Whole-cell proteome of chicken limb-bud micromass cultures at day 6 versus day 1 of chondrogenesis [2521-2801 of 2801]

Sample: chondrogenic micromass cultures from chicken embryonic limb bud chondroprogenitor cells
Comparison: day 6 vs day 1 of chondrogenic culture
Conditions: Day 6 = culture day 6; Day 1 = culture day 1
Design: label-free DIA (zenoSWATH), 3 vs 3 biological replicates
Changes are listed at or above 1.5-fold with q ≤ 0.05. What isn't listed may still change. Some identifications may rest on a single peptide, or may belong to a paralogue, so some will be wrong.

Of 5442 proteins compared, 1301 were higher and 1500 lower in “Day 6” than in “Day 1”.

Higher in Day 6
symbol,name,fold change,consistent replicates
WDR44,WD repeat-containing protein 44,1.6-fold,3/3
MOSPD2,Uncharacterized protein,1.6-fold,3/3
LOC107050883,Peptidylprolyl isomerase,1.5-fold,3/3
YAP1,Transcriptional coactivator YAP1,1.5-fold,2/2
LOC421792,Rhodanese domain-containing protein,1.5-fold,3/3
NME3,Nucleoside diphosphate kinase,1.5-fold,3/3
IDH2,Isocitrate dehydrogenase,1.5-fold,3/3
MTMR9,Myotubularin phosphatase domain-containing protein,1.5-fold,3/3
ABRACL,ABRA C-terminal-like protein,1.5-fold,3/3
ZCCHC24,CCHC-type domain-containing protein,1.5-fold,3/3
PAPSS1,3'-phosphoadenosine-5'-phosphosulfate synthase,1.5-fold,3/3
GORASP1,Uncharacterized protein,1.5-fold,3/3
MYH1D,Fast myosin heavy chain HCII,1.5-fold,3/3
A0A1D5NXV3,Aspartate beta-hydroxylase,1.5-fold,3/3
VPS35,Vacuolar protein sorting-associated protein 35,1.5-fold,3/3
UBQLN1,Ubiquitin-like domain-containing protein,1.5-fold,3/3
PPP2CA,Serine/threonine-protein phosphatase,1.5-fold,3/3
LMAN2,L-type lectin-like domain-containing protein,1.5-fold,3/3
RTN1,Reticulon,1.5-fold,3/3
IFT172,Uncharacterized protein,1.5-fold,3/3
DOCK1,Uncharacterized protein,1.5-fold,3/3
LOC107055444,Activated RNA polymerase II transcriptional coactivator p15,1.5-fold,3/3
CBL,E3 ubiquitin-protein ligase CBL,1.5-fold,3/3
MAN2A1,Alpha-mannosidase,1.5-fold,3/3
GATD3AL1,Putative glutamine amidotransferase like class 1 domain containing 3A-like1,1.5-fold,3/3
PPCS,Uncharacterized protein,1.5-fold,3/3
ACSS2,Propionate--CoA ligase,1.5-fold,3/3
O42417,Serine protease,1.5-fold,3/3
ALG3,"Dol-P-Man:Man(5)GlcNAc(2)-PP-Dol alpha-1,3-mannosyltransferase",1.5-fold,3/3
MIEN1,Uncharacterized protein,1.5-fold,3/3
PURA,Uncharacterized protein,1.5-fold,3/3
PPIH,Peptidyl-prolyl cis-trans isomerase,1.5-fold,3/3
CYP7B1,Oxysterol 7alpha-hydroxylase,1.5-fold,3/3
HARS2,Histidine--tRNA ligase,1.5-fold,3/3
TNS1,Uncharacterized protein,1.5-fold,3/3
RAD23A,UV excision repair protein RAD23,1.5-fold,3/3
DNAJC13,J domain-containing protein,1.5-fold,3/3
TDRD7,Tudor domain-containing protein 7,1.5-fold,3/3
UBR2,E3 ubiquitin-protein ligase,1.5-fold,3/3
ELMSAN1,Uncharacterized protein,1.5-fold,3/3
P22,Calcium-binding protein,1.5-fold,3/3
PIP5K1C,Phosphatidylinositol-4-phosphate 5-kinase type-1 gamma isoform 2,1.5-fold,3/3
DENND1A,UDENN domain-containing protein,1.5-fold,3/3
A0A3Q3AC89,N6-L-threonylcarbamoyladenine synthase,1.5-fold,3/3
CZH9orf64,Queuosine salvage protein,1.5-fold,3/3
STRN,WD_REPEATS_REGION domain-containing protein,1.5-fold,3/3
ITGA8,Integrin alpha-8,1.5-fold,3/3
RAD23B,Uncharacterized protein,1.5-fold,3/3
SBF2,Uncharacterized protein,1.5-fold,3/3
XPOT,Exportin-T,1.5-fold,3/3
AP3D1,AP-3 complex subunit delta,1.5-fold,3/3
PSMD1,26S proteasome non-ATPase regulatory subunit 1,1.5-fold,3/3
PPP2R5A,Serine/threonine protein phosphatase 2A regulatory subunit,1.5-fold,3/3
SLC33A1,Uncharacterized protein,1.5-fold,3/3
YTHDC2,Uncharacterized protein,1.5-fold,3/3
CYFIP2,Cytoplasmic FMR1-interacting protein,1.5-fold,3/3
MYCBP2,RCR-type E3 ubiquitin transferase,1.5-fold,3/3
Q7ZZK3,"Alpha-1,4 glucan phosphorylase",1.5-fold,3/3
DHCR7,Uncharacterized protein,1.5-fold,3/3
COX2,Cytochrome c oxidase subunit 2,1.5-fold,3/3
CHPF,Hexosyltransferase,1.5-fold,3/3
ARL1,Uncharacterized protein,1.5-fold,3/3
ATG101,Autophagy-related protein 101,1.5-fold,3/3
CBR3,Uncharacterized protein,1.5-fold,3/3
A0A3Q2U807,Creatine kinase,1.5-fold,3/3
METTL7A,Methyltransf_11 domain-containing protein,1.5-fold,3/3
ACAT2,Uncharacterized protein,1.5-fold,3/3
MYO9B,Uncharacterized protein,1.5-fold,3/3
C14orf2,6.8 kDa mitochondrial proteolipid,1.5-fold,3/3
RBMX2,Uncharacterized protein,1.5-fold,3/3
HARS,Histidine--tRNA ligase,1.5-fold,3/3
NUDT3,Nudix hydrolase domain-containing protein,1.5-fold,3/3
SLC27A1,AMP-binding domain-containing protein,1.5-fold,3/3
STAT2,Signal transducer and activator of transcription,1.5-fold,3/3
PIP4K2A,Phosphatidylinositol 5-phosphate 4-kinase type-2 alpha,1.5-fold,3/3
XPO7,Exportin-7,1.5-fold,3/3
GSR,Glutathione reductase,1.5-fold,3/3
TTC8,TPR_REGION domain-containing protein,1.5-fold,3/3
USMG5,Uncharacterized protein,1.5-fold,3/3

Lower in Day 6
symbol,name,fold change,consistent replicates
FAM49B,DUF1394 domain-containing protein,1.6-fold,3/3
ATP5E,Uncharacterized protein,1.6-fold,3/3
ANKHD1,ANK_REP_REGION domain-containing protein,1.6-fold,3/3
ZMYND8,Uncharacterized protein,1.6-fold,3/3
VPS4A,Vesicle-fusing ATPase,1.6-fold,3/3
SNRPB2,Uncharacterized protein,1.6-fold,3/3
PFKFB4L,6-phosphofructo-2-kinase,1.6-fold,3/3
A0A3Q2UEC2,Uncharacterized protein,1.6-fold,2/2
SDAD1,Protein SDA1,1.6-fold,3/3
PDCD6IP,BRO1 domain-containing protein,1.6-fold,3/3
MED17,Mediator of RNA polymerase II transcription subunit 17,1.6-fold,3/3
MAT1A,Methionine adenosyltransferase,1.6-fold,3/3
ATPAF2,Uncharacterized protein,1.6-fold,3/3
RFX3,RFX-type winged-helix domain-containing protein,1.6-fold,3/3
EP300,Histone acetyltransferase,1.6-fold,3/3
AAAS,WD_REPEATS_REGION domain-containing protein,1.6-fold,3/3
MAPRE1,Microtubule-associated protein RP/EB family member 1,1.6-fold,3/3
RBSN,Uncharacterized protein,1.6-fold,3/3
LZTFL1,Leucine zipper transcription factor-like protein 1,1.6-fold,3/3
E1BWB1,BAF chromatin remodeling complex subunit BCL7A,1.6-fold,3/3
EXOSC10,HRDC domain-containing protein,1.6-fold,3/3
MGEA5,Protein O-GlcNAcase,1.6-fold,3/3
RCOR1,REST corepressor 3,1.6-fold,3/3
SNX32,Sorting nexin,1.6-fold,3/3
DDX51,Uncharacterized protein,1.6-fold,3/3
RCJMB04_22h1,Glutaminyl-tRNA synthetase,1.6-fold,3/3
HSPBP1,Uncharacterized protein,1.6-fold,2/2
NOL8,RRM domain-containing protein,1.6-fold,2/2
BRIX1,Brix domain-containing protein 2,1.6-fold,3/3
E1BRT8,Lysine demethylase 2B,1.6-fold,3/3
USP3,Ubiquitin carboxyl-terminal hydrolase,1.6-fold,3/3
TYW3,tRNA wybutosine-synthesizing protein 3 homolog,1.6-fold,2/2
A0A3Q2U0S5,Uncharacterized protein,1.6-fold,3/3
EPHA4,Receptor protein-tyrosine kinase,1.6-fold,3/3
GABPA,Uncharacterized protein,1.6-fold,3/3
RBP14L,HMA domain-containing protein,1.6-fold,3/3
NAA35,"N-alpha-acetyltransferase 35, NatC auxiliary subunit",1.6-fold,3/3
NAF1,H/ACA ribonucleoprotein complex non-core subunit NAF1,1.6-fold,3/3
WDR3,WD_REPEATS_REGION domain-containing protein,1.6-fold,3/3
RBM23,Uncharacterized protein,1.6-fold,3/3
A0A1D5PEP2,R3H domain and coiled-coil containing 1,1.6-fold,3/3
TBCB,CAP-Gly domain-containing protein,1.6-fold,3/3
SMARCA2,Uncharacterized protein,1.6-fold,3/3
HDAC2,Histone deacetylase 2,1.6-fold,3/3
EHMT1,Uncharacterized protein,1.6-fold,3/3
CPSF2,Cleavage and polyadenylation specificity factor subunit 2,1.6-fold,3/3
SMG5,PINc domain-containing protein,1.6-fold,3/3
RBM45,Uncharacterized protein,1.6-fold,3/3
RCJMB04_33j6,PX domain-containing protein,1.6-fold,3/3
TIMM10B,zf-Tim10_DDP domain-containing protein,1.6-fold,3/3
CTTN,SH3 domain-containing protein,1.6-fold,3/3
TOX3,HMG box domain-containing protein,1.6-fold,3/3
CLUH,Clustered mitochondria protein homolog,1.6-fold,3/3
LOC430766,Transitional endoplasmic reticulum ATPase,1.6-fold,3/3
TCF20,PHD-type domain-containing protein,1.6-fold,3/3
CPSF6,Cleavage and polyadenylation specificity factor subunit 6,1.6-fold,3/3
ZNF638,Uncharacterized protein,1.6-fold,3/3
NOC3L,Nucleolar complex protein 3 homolog,1.6-fold,3/3
MRPS17,Uncharacterized protein,1.6-fold,3/3
POLR1C,DNA-directed RNA polymerases I and III subunit RPAC1,1.6-fold,3/3
KDM1A,Lysine-specific histone demethylase,1.6-fold,3/3
TAF15,Uncharacterized protein,1.6-fold,3/3
F1NG23,Uncharacterized protein,1.6-fold,3/3
ZC3H7B,Uncharacterized protein,1.6-fold,3/3
SMG6,Bms1-type G domain-containing protein,1.6-fold,3/3
NFKBIB,ANK_REP_REGION domain-containing protein,1.6-fold,3/3
QTRT2,Queuine tRNA-ribosyltransferase accessory subunit 2,1.6-fold,3/3
INTS2,Integrator complex subunit 2,1.6-fold,3/3
EP400,Uncharacterized protein,1.6-fold,2/2
NUP98,Nuclear pore complex protein Nup96,1.6-fold,3/3
A0A1D5P033,BTB domain-containing protein,1.6-fold,3/3
BCAR1,SH3 domain-containing protein,1.6-fold,2/2
UBFD1,Ubiquitin-like domain-containing protein,1.6-fold,3/3
MCAT,PKS_AT domain-containing protein,1.6-fold,3/3
PTBP2,Uncharacterized protein,1.6-fold,3/3
NDUFB8,"NADH dehydrogenase [ubiquinone] 1 beta subcomplex subunit 8, mitochondrial",1.6-fold,2/2
UBE2G1,UBC core domain-containing protein,1.6-fold,3/3
SRSF7,Uncharacterized protein,1.6-fold,3/3
NOTCH2,Uncharacterized protein,1.6-fold,3/3
PRPF18,PRP18 homolog,1.6-fold,2/2
RAB11FIP1,Uncharacterized protein,1.6-fold,3/3
SMARCD2,SWIB domain-containing protein,1.6-fold,3/3
CCT7,T-complex protein 1 subunit eta,1.6-fold,3/3
ECHDC3,Uncharacterized protein,1.6-fold,3/3
RPL19,Ribosomal protein L19,1.6-fold,3/3
SH3KBP1,Uncharacterized protein,1.6-fold,3/3
ZMYM4,Uncharacterized protein,1.6-fold,3/3
TLE3,Uncharacterized protein,1.6-fold,3/3
TNPO1,Importin N-terminal domain-containing protein,1.6-fold,3/3
IKBKAP,Elongator complex protein 1,1.6-fold,2/2
FOXK2,Uncharacterized protein,1.6-fold,3/3
ZNF521,Uncharacterized protein,1.6-fold,3/3
UBL5,Ubiquitin-like protein 5,1.6-fold,3/3
TNNI2,"Troponin I, fast skeletal muscle",1.6-fold,3/3
GRSF1,Uncharacterized protein,1.6-fold,3/3
YBX1,CSD domain-containing protein,1.6-fold,3/3
GPATCH11,Coiled-coil domain-containing protein 75,1.6-fold,3/3
STK31,Uncharacterized protein,1.6-fold,2/2
CDKN2AIP,Uncharacterized protein,1.6-fold,3/3
GLS2,Glutaminase,1.6-fold,3/3
PRPF4,WD_REPEATS_REGION domain-containing protein,1.6-fold,3/3
BICC1,SAM domain-containing protein,1.6-fold,3/3
CCDC77,Uncharacterized protein,1.6-fold,2/2
CLASP2,Uncharacterized protein,1.6-fold,3/3
UBR7,UBR-type domain-containing protein,1.6-fold,3/3
KPNA4,Importin subunit alpha,1.6-fold,3/3
SUFU,Suppressor of fused homolog,1.6-fold,3/3
NAA40,N-alpha-acetyltransferase 40,1.6-fold,3/3
APP,Amyloid-beta A4 protein,1.6-fold,3/3
AFG3L2,AAA domain-containing protein,1.6-fold,3/3
DDX42,RNA helicase,1.6-fold,3/3
RBM3,RRM domain-containing protein,1.6-fold,3/3
ATP6V1B2,Vacuolar proton pump subunit B,1.6-fold,3/3
RPS29,40S ribosomal protein S29,1.6-fold,3/3
KIF1A,Uncharacterized protein,1.6-fold,3/3
INTS4,Uncharacterized protein,1.6-fold,3/3
PHAX,Phosphorylated adapter RNA export protein,1.6-fold,3/3
SMPD4,Uncharacterized protein,1.6-fold,3/3
MAP4,Microtubule-associated protein,1.6-fold,3/3
GTPBP1,GTP-binding protein 1,1.6-fold,3/3
CARD19,CARD domain-containing protein,1.6-fold,3/3
NCL,Nucleolin,1.6-fold,3/3
NSFL1C,NSFL1 cofactor p47,1.6-fold,3/3
TDRD3,Tudor domain-containing protein 3,1.6-fold,3/3
ZFR2,DZF domain-containing protein,1.6-fold,3/3
NAA15,Uncharacterized protein,1.6-fold,3/3
NOA1,G domain-containing protein,1.6-fold,3/3
PARVA,Uncharacterized protein,1.6-fold,3/3
RPS3A,40S ribosomal protein S3a,1.6-fold,3/3
PHIP,Uncharacterized protein,1.6-fold,3/3
LUC7L,Uncharacterized protein,1.6-fold,3/3
CLK4,Protein kinase domain-containing protein,1.6-fold,3/3
GLE1,GLE1-like protein,1.6-fold,3/3
HNRNPH2,Uncharacterized protein,1.5-fold,3/3
SCFD2,Uncharacterized protein,1.5-fold,3/3
SURF2,Uncharacterized protein,1.5-fold,3/3
HNRNPAB,Uncharacterized protein,1.5-fold,3/3
PABPN1,RRM domain-containing protein,1.5-fold,3/3
TRMT10C,Mitochondrial ribonuclease P protein 1,1.5-fold,3/3
DHFR,Dihydrofolate reductase,1.5-fold,3/3
TIMM8A,Mitochondrial import inner membrane translocase subunit,1.5-fold,3/3
NUP50,RanBD1 domain-containing protein,1.5-fold,3/3
PSMD9,PDZ domain-containing protein,1.5-fold,3/3
RCC1,Uncharacterized protein,1.5-fold,3/3
MYO1A,Unconventional myosin-Ia,1.5-fold,3/3
SRGAP2,Uncharacterized protein,1.5-fold,3/3
A0A3Q2TSE9,Thioredoxin interacting protein,1.5-fold,3/3
STIM1,SAM domain-containing protein,1.5-fold,3/3
LOC107056412,Coiled-coil domain-containing protein 86,1.5-fold,2/2
ZNF593,C2H2-type domain-containing protein,1.5-fold,2/2
GLYR1,Glyoxylate reductase 1 homolog,1.5-fold,3/3
NUP155,Uncharacterized protein,1.5-fold,3/3
RECQL,ATP-dependent DNA helicase,1.5-fold,3/3
A0A1D5PFW3,Splicing regulatory glutamic acid and lysine rich protein 1,1.5-fold,3/3
ARL15,Uncharacterized protein,1.5-fold,3/3
USP48,Ubiquitinyl hydrolase 1,1.5-fold,3/3
LEMD3,LEM domain-containing protein,1.5-fold,3/3
PSMC3,AAA domain-containing protein,1.5-fold,3/3
INTS1,DUF3677 domain-containing protein,1.5-fold,3/3
NUDT1,Nudix hydrolase domain-containing protein,1.5-fold,3/3
POLR1D,RNA_pol_L_2 domain-containing protein,1.5-fold,3/3
LPCAT1,Uncharacterized protein,1.5-fold,3/3
ZMYND11,Uncharacterized protein,1.5-fold,3/3
PSMD14,26S proteasome regulatory subunit RPN11,1.5-fold,3/3
RCJMB04_4h19,Beta-actin,1.5-fold,3/3
SUPT6H,Transcription elongation factor spt6,1.5-fold,3/3
LOC107057310,Uncharacterized protein,1.5-fold,3/3
CDK17,Protein kinase domain-containing protein,1.5-fold,3/3
CCDC47,Coiled-coil domain-containing protein 47,1.5-fold,3/3
GTF3C4,Uncharacterized protein,1.5-fold,3/3
CCNK,Uncharacterized protein,1.5-fold,3/3
SRSF7L,Serine/arginine-rich splicing factor 7,1.5-fold,3/3
RCJMB04_24l18,AAA domain-containing protein,1.5-fold,3/3
EIF4G2,Eukaryotic translation initiation factor 4 gamma 2,1.5-fold,3/3
CYB5R2,NADH-cytochrome b5 reductase,1.5-fold,3/3
BICD1,Uncharacterized protein,1.5-fold,3/3
CUX1,Protein CASP,1.5-fold,3/3
UQCRC2,Uncharacterized protein,1.5-fold,3/3
DNMT3A,DNA (cytosine-5-)-methyltransferase,1.5-fold,3/3
ACLY,ATP-citrate synthase,1.5-fold,3/3
DHX30,RNA helicase,1.5-fold,3/3
RMND5A,RING-type E3 ubiquitin transferase,1.5-fold,3/3
TOR1AIP1,Uncharacterized protein,1.5-fold,3/3
RCJMB04_15c17,PPM-type phosphatase domain-containing protein,1.5-fold,3/3
COPS4,COP9 signalosome complex subunit 4,1.5-fold,3/3
HADHA,Enoyl-CoA hydratase,1.5-fold,3/3
DHX37,Activating signal cointegrator 1 complex subunit 3,1.5-fold,3/3
CTBP2,Uncharacterized protein,1.5-fold,3/3
TRRAP,Uncharacterized protein,1.5-fold,3/3
G6PC3,Glucose-6-phosphatase,1.5-fold,3/3
DTYMK,dTMP kinase,1.5-fold,3/3
HECTD1,HECT-type E3 ubiquitin transferase,1.5-fold,3/3
LONP1,"Lon protease homolog, mitochondrial",1.5-fold,3/3
EXOC8,Exocyst complex component 8,1.5-fold,3/3
NUP88,Uncharacterized protein,1.5-fold,3/3
STX18,Syntaxin-18,1.5-fold,3/3
BYSL,Uncharacterized protein,1.5-fold,3/3
HECTD3,Uncharacterized protein,1.5-fold,3/3
DDX23,RNA helicase,1.5-fold,3/3
RPL8,60S ribosomal protein L8,1.5-fold,3/3
ERI1,SAP domain-containing protein,1.5-fold,3/3
RCJMB04_1i17,WD repeat-containing protein 75 second beta-propeller domain-containing protein,1.5-fold,3/3